Title: APZ42_032546 (Thioredoxin protein 1) in Daphnia magna

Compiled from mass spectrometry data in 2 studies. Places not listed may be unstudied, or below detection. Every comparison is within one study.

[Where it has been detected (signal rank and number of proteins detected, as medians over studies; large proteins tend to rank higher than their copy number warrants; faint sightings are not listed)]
gut [#1000 of 5000 (1 study)]
whole body [#990 of 4400 (1 study)]
whole organism [#1500 of 2300 (1 study)]